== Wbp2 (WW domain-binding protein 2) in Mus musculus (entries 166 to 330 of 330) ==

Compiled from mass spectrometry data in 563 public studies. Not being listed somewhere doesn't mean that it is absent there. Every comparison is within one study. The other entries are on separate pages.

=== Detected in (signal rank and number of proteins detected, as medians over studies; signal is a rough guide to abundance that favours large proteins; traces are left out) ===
- marginal zone B cells — no. 2400 of 4900 (1 study)
- splenic marginal zone B cells — no. 2400 of 4900 (1 study)
- J774A.1 cells — no. 2700 of 5900 (1 study)
- alveolar macrophages — no. 2200 of 4000 (1 study)
- gonadal white adipocytes — no. 3100 of 7600 (1 study)
- rectus femoris muscle — no. 1800 of 2700 (1 study)
- peritoneal macrophages — no. 3000 of 6800 (1 study)
- neural stem cells — no. 2300 of 4000 (3 studies, 1700 to 2700)
- C2C12 myotubes — no. 2200 of 3600 (3 studies, 1300 to 3600)
- brain endothelial cells — no. 2700 of 5500 (3 studies, 1800 to 2800)
- blood basophils — no. 2200 of 3700 (1 study)
- calvaria — no. 2400 of 4600 (1 study)
- γδT17 cells — no. 2800 of 6100 (1 study)
- alveolar type 2 cells — no. 2200 of 3700 (1 study)
- muscle stem cells — no. 3000 of 6900 (1 study)
- 3T3-L1 adipocytes — no. 2000 of 3000 (1 study)
- mast cells — no. 3000 of 6600 (1 study)
- gastric epithelial cells — no. 2500 of 4400 (1 study)
- cortical astrocytes — no. 3000 of 6500 (1 study)
- primary hepatocytes — no. 2600 of 4900 (2 studies, 2500 to 2800)
- subcutaneous adipose tissue — no. 3000 of 6200 (2 studies, 2200 to 3700)
- activated splenocytes — no. 2700 of 5000 (1 study)
- cortical neurons (Mus musculus with West Nile virus) — no. 2600 of 4800 (1 study)
- bone marrow pro/pre-B cells — no. 2400 of 4200 (1 study)
- GT1-7 cells — no. 2300 of 3700 (1 study)
- NIH-3T3 cells — no. 2700 of 4900 (7 studies, 1500 to 3300)
- retinal progenitor cells — no. 2600 of 4700 (1 study)
- submandibular gland — no. 2300 of 3600 (1 study)
- pancreatic islets — no. 3300 of 7200 (4 studies, 1300 to 5100)
- spleen T cells — no. 2300 of 3300 (1 study)
- skeletal muscle — no. 2700 of 4600 (5 studies, 1600 to 2900)
- peritoneal mast cells — no. 2700 of 4700 (1 study)
- fibroblasts — no. 3200 of 6400 (2 studies)
- cytotoxic T cells — no. 3300 of 6700 (4 studies, 2800 to 4100)
- dentate gyrus — no. 2500 of 3800 (2 studies, 1700 to 3200)
- brown adipose tissue — no. 3000 of 5600 (6 studies, 2000 to 4400)
- soleus muscle — no. 2800 of 4900 (4 studies, 2100 to 3200)
- circle of Willis — no. 2500 of 4000 (1 study)
- immortalized macrophages — no. 2900 of 4900 (1 study)
- somites — no. 3500 of 7500 (1 study)
- glomerulus — no. 3200 of 6200 (4 studies, 1100 to 4600)
- hepatoma cells — no. 3800 of 8600 (1 study)
- spermatogonia — no. 3500 of 7300 (1 study)
- visceral adipose tissue — no. 3300 of 6300 (2 studies, 2700 to 3800)
- AML cells — no. 3100 of 5600 (1 study)
- spleen B cells — no. 3300 of 5900 (2 studies, 3100 to 3500)
- preMegE bone marrow progenitors — no. 2800 of 4200 (1 study)
- bone marrow monocytes — no. 2800 of 4200 (1 study)
- Hoxb8 progenitor cells — no. 3000 of 4800 (1 study)
- sperm — no. 2800 of 4200 (1 study)
- hepatocytes — no. 3800 of 7600 (3 studies, 1600 to 4100)
- N9 microglia — no. 3500 of 6300 (1 study)
- colon epithelial cells — no. 3500 of 6200 (2 studies, 1800 to 5200)
- Pfa1 cells — no. 2800 of 4100 (1 study)
- lung neutrophils — no. 2900 of 4200 (1 study)
- liver sinusoidal endothelial cells — no. 3700 of 6500 (1 study)
- preCFU-E bone marrow progenitors — no. 3100 of 4400 (1 study)
- mini-oocytes — no. 3600 of 6000 (1 study)
- tenocytes — no. 3700 of 6200 (1 study)
- ileum — no. 3700 of 6100 (1 study)
- MutuDC cells — no. 4000 of 6400 (1 study)
- anterior presomitic mesoderm — no. 4300 of 7500 (1 study)
- spinal cord macrophages — no. 4500 of 8400 (1 study)
- B16-F10 cells — no. 4300 of 7400 (1 study)
- MH22a cells — no. 4000 of 6300 (1 study)
- blood progenitor cells — no. 4700 of 8300 (1 study)
- distal colon — no. 4100 of 6000 (1 study)
- spermatocytes — no. 4400 of 7000 (1 study)
- posterior presomitic mesoderm — no. 4600 of 7400 (1 study)
- proximal colon — no. 4100 of 5900 (1 study)
- embryo head — no. 4600 of 7400 (1 study)
- MIN6 cells — no. 5700 of 8300 (1 study)

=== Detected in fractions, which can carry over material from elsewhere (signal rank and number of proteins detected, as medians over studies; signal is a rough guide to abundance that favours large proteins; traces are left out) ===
- cortical neuron neurites, neurites — no. 340 of 4500 (1 study)
- cortical neuron soma, soma — no. 460 of 5800 (1 study)
- B16-F1R2 cells, extracellular vesicles — no. 280 of 1500 (1 study)
- B16-F1 cells, extracellular vesicles — no. 310 of 1500 (1 study)
- cerebral cortex, cytosol — no. 840 of 8200 (1 study)
- B16-F10 cells, extracellular vesicles — no. 390 of 1400 (2 studies, 360 to 430)
- hippocampus, cytosol — no. 920 of 7800 (1 study)
- small intestinal epithelial cells, cytosol — no. 760 of 4900 (1 study)
- mesothelial cells, cytosol — no. 710 of 4200 (1 study)
- bone marrow neutrophils, neutrophil extracellular traps — no. 770 of 4600 (1 study)
- cancer-associated fibroblasts, culture medium — no. 660 of 3400 (1 study)
- bone marrow neutrophils, neutrophil extracellular traps (Mus musculus with SFTS virus) — no. 740 of 4200 (1 study)
- gonadal white adipocytes, culture medium — no. 960 of 6900 (1 study)
- bone marrow, cytoplasm — no. 1100 of 7300 (1 study)
- dermal microvascular endothelial cells, extracellular vesicles — no. 880 of 3300 (1 study)
- inferior colliculus, synaptosome-enriched P2 fraction — no. 1100 of 4700 (1 study)
- striatum, synaptosomes — no. 1400 of 7800 (1 study)
- C2C12 cells, cytoplasm — no. 1400 of 6900 (1 study)
- bone marrow, membranes — no. 1700 of 8900 (1 study)
- cerebral cortex, synaptosomes — no. 1400 of 6400 (2 studies)
- hippocampus, synaptosomes — no. 1400 of 5000 (3 studies, 1300 to 1700)

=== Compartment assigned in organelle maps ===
- cytosol — E14TG2a cells
- cytoplasm — liver

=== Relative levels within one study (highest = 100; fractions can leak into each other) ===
- brain 100, kidney 44, liver 42
- thymus 100, lung 81, kidney 65, spleen 45
- brain 100, kidney 45, liver 40
- brain 100, heart 50, bone marrow 39, kidney 39, down to gonadal adipose tissue 19
- sciatic nerve 100, dorsal root ganglion 100, dorsal spinal cord 49, paw skin 28
- fractions of neural stem cells: cytosol 100, whole 52, nucleus 23
- fractions of 4T1 cells: small extracellular vesicles 100, blebbisomes 54, large extracellular vesicles 51, motile vesicles 50, down to 2800 g pellet 47

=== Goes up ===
- TLR9 ligand added vs none, in Rock1 knockout B cells stimulated with anti-IgM and anti-CD40 — splenic CD23+ B cells from mice, purified and stimulated in vitro — 1.4x (n=4)
- mTOR inhibitor (2 days) vs normal E4.5 — single pre-implantation mouse embryos — 1.8x (n=5)
- mTOR inhibitor (5 days) vs normal E4.5 — single pre-implantation mouse embryos — 2.1x (n=4)
- 4 weeks vs 1 week of age — brain of C57BL/6J mice — 1.5x (n=9)
- insulin glargine vs vehicle, in Atm knockout — cerebellum of adult mice — 1.5x (n=3)
- 2i + LIF medium vs serum + LIF medium — chromatin purified by SPACE from 46C mouse embryonic stem cells — 2.2x (n=2)
- heterozygous Chchd10 mutant knock-in vs wild type — heart tissue of mice — 1.6x (n=4)
- LPS (6 h) vs untreated — immortalized mouse macrophages (wild type) — 2.1x (n=3)
- LPS (24 h) vs untreated — immortalized mouse macrophages (wild type) — 1.7x (n=3)
- HCC recurrence vs no recurrence — distant normal liver tissue of mice with hepatocellular carcinoma — 1.6x (n=7)
- IL-4 and IL-33 vs untreated — cultured primary mouse mast cells — 2x (n=4)
- IgE, IL-4 and IL-33 vs untreated — cultured primary mouse mast cells — 2.3x (n=4)
- osmotic stress (sucrose 450 mosm/L, 24 h) vs control medium, both Bpgm knockdown — mouse embryonic fibroblast (MEF) cells — 1.6x (n=5)
- early pachytene vs zygotene spermatocytes — sorted male germ cells from mouse testis — 5.3x (n=3)
- early diplotene vs late pachytene spermatocytes — sorted male germ cells from mouse testis — 2.5x (n=3)

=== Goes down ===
- activated vs naive — primary B cells from mouse lymph nodes — 1.6x (n=3)
- LPS and IL-4 (24 h) vs naive — CD19+ B cells sorted from lymph nodes of adult C57BL/6 mice — 1.5x (n=3)
- anti-CD40 + IL-4 (40 h) vs naive — B cells purified from lymph nodes of adult C57BL/6 mice — 2.3x (n=3)
- anti-IgM (40 h) vs naive — B cells purified from lymph nodes of adult C57BL/6 mice — 1.6x (n=3)
- anti-IgM + anti-CD40 (40 h) vs naive — B cells purified from lymph nodes of adult C57BL/6 mice — 1.8x (n=3)
- anti-IgM + anti-CD40 + IL-4 (40 h) vs naive — B cells purified from lymph nodes of adult C57BL/6 mice — 2.2x (n=3)
- anti-IgM + IL-4 (40 h) vs naive — B cells purified from lymph nodes of adult C57BL/6 mice — 2.5x (n=3)
- blastocyst vs full-grown oocyte — blastocysts from C57BL/6J female x PWK/PhJ male mice, cultured in vitro from 8-cell embryos vs full-grown oocytes of C57BL/6J female mice — 4.2x (n=2)
- Emc3 knockout vs floxed control — brown adipose tissue of mice — 1.7x (n=3)
- sorafenib vs DMSO — C2C12 mouse myotubes — 2.2x (n=3)
- CD3/CD28 activation for 24 h vs non-stimulated, empty vector — primary CD4+ T cells from mice transduced with an empty vector — 1.6x (n=4)
- CD3/CD28 activation for 48 h vs non-stimulated, empty vector — primary CD4+ T cells from mice transduced with an empty vector — 1.8x (n=4)
- CYLD-deficient vs wild-type, day 3 of reprogramming — mouse embryonic fibroblasts and early iPSC colonies during reprogramming with Yamanaka factors — 1.6x (n=3)
- 24 h of epiblast-like cell induction vs untreated — mouse embryonic stem cells (E14TG2a) differentiated towards epiblast-like cells — 1.6x (n=4)
- 48 h of epiblast-like cell induction vs untreated — mouse embryonic stem cells (E14TG2a) differentiated towards epiblast-like cells — 1.7x (n=4)
- wild-type Citrobacter rodentium infection vs uninfected — intestinal epithelial cells isolated from the colon of mice — 1.4x (n=2)
- CDAHFD vs regular chow — liver of mice — 1.6x (n=6)
- Ndufs4 knockout vs non-targeting control — allograft tumors of mouse melanoma cells grown in C57BL/6 mice — 1.3x (n=4)
- 4F mini-oocytes (day 21) vs in vivo fully grown oocytes — oocyte-like cells (mini-oocytes) induced in culture from mouse embryonic stem cells vs fully grown oocytes collected from ovaries of mice — 5.8x (n=3)
- valinomycin vs vehicle — mouse NIH-3T3 fibroblasts — 3.1x (n=3)
- round spermatids vs late diplotene spermatocytes — sorted male germ cells from mouse testis — 1.6x (n=3)
- zygotene vs leptotene spermatocytes — sorted male germ cells from mouse testis — 3.5x (n=3)

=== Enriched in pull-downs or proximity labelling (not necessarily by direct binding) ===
- RACK2 pull-down vs beads without RACK2 — pull-downs with avidin beads from mouse liver lysate — 3.7x (n=2)
- APEX2 labeling vs APEX2-negative control — streptavidin pull-downs from medial forebrain bundle of adult mice with APEX2 expressed in dopaminergic neurons — quantified only in MFB APEX2 (n=4)
- TMEM192-3xHA anti-HA LysoIP vs untagged background, cells expressing human APOE3 — anti-HA lysosome immunoprecipitates from mouse Neuro-2a neuroblastoma cells — 41x (n=3)
- TMEM192-3xHA anti-HA LysoIP vs untagged background, cells expressing human APOE4 — anti-HA lysosome immunoprecipitates from mouse Neuro-2a neuroblastoma cells — 50x (n=3)
- 3XFLAG-YAP pull-down vs 3XFLAG-Ruby pull-down — anti-FLAG pull-downs from conditionally immortalized mouse podocytes (hsMPs) expressing 3XFLAG-tagged protein — quantified only in YAP bait (n=5)
- APEX2 labeling vs APEX2-negative control — streptavidin pull-downs from striatum of adult mice with APEX2 expressed in dopaminergic neurons — 14x (n=4)
- Anxa1-Cre APEX2 pull-down vs Cre-negative control, Lrrk2 G2019S vehicle — streptavidin pull-downs of APEX2-biotinylated proteins from the striatum of adult mice with Anxa1-Cre-targeted dopamine axons — 9.1x (n=3)
- Anxa1-Cre APEX2 pull-down vs Cre-negative control, Lrrk2 G2019S vehicle — streptavidin pull-downs of APEX2-biotinylated proteins from the substantia nigra pars compacta of adult mice with Anxa1-Cre-targeted dopamine neurons — quantified only in G2019S vehicle (n=3)

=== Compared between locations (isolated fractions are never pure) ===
- MoVes vs small EVs — extracellular vesicles from mouse 4T1 breast cancer cells — 1.8x lower (n=3)
- isolated brain endothelial cells vs full brain tissue — Mus musculus — 2.8x lower (n=4)
- dorsal spinal cord vs dorsal root ganglia — Mus musculus — 2x lower (n=6)
- BFP-positive vs reporter-negative cells — FACS-sorted cells from mouse embryonic stem cell-derived gastruloids — 1.8x higher (n=3)
- hippocampus vs cerebral cortex — Mus musculus — 1.6x lower (n=16)
- kidney vs brain — Mus musculus — 2.3x lower (n=2)
- kidney vs liver, ZT4 — Mus musculus nuclear extract — 1.7x higher (n=3)
- kidney vs liver, ZT7 — Mus musculus nuclear extract — 2.9x higher (n=3)
- liver vs brain — Mus musculus — 2.4x lower (n=2)
- liver vs brain — Mus musculus — 2.5x lower (n=2)
- lung vs liver, ZT7 — Mus musculus nuclear extract — 3.2x higher (n=3)
- nucleus vs whole cell input — mouse neural stem cells — 2.1x lower (n=4)
- nucleus vs cytosol — mouse neural stem cells — 3.7x lower (n=4)
- pDC vs cDC2 — Mus musculus — 1.9x higher (n=4)
- podocytes vs endothelial cells — Mus musculus — 2.8x higher (n=5)
- exosomes vs parental cell lysate — Mus musculus T-cell blasts — 9.3x higher (n=3)
- thymus vs spleen — Mus musculus — 2x higher (n=3)